TG 64:7

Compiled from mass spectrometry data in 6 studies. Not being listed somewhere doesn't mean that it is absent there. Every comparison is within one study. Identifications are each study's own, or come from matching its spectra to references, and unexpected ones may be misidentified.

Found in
* blood plasma (Homo sapiens)  2 studies
* Hep3B cells (Homo sapiens)  1 study
* kidney (Mus musculus)  1 study
* inguinal adipose tissue (Mus musculus)  1 study
* perigonadal adipose tissue (Mus musculus)  1 study
* liver (Mus musculus)  1 study
* blood plasma (Rattus norvegicus)  1 study

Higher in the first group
* oleic acid (24 h) vs basal medium, in wild-type PNPLA3 cells [human Hep3B cells expressing wild-type PNPLA3]: 5.1-fold (n=12)
* oleic acid (24 h) vs basal medium, in PNPLA3(I148M) cells [human Hep3B cells expressing PNPLA3(I148M)]: 3.3-fold (n=12)